**LRRFIP1 LRR binding FLII interacting protein 1, Bos taurus [A0A3Q1MHP5]**

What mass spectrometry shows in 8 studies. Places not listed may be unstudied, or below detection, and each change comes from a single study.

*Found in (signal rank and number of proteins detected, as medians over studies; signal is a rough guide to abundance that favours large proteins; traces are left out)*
rumen epithelium — no. 660 of 3000 (1 study)
blastocyst — no. 830 of 2200 (2 studies, 820 to 830)
myoblasts — no. 1300 of 4800 (1 study)
milk somatic cells — no. 770 of 1500 (1 study)
arcuate nucleus — no. 1400 of 4300 (1 study)
testis — no. 1600 of 4400 (1 study)
kidney — no. 3100 of 5200 (1 study)

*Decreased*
conventional differentiation medium vs undifferentiated myoblasts in myoblast medium — primary bovine myoblast lines derived from skeletal muscle and expanded in culture — 2.2× (n=2)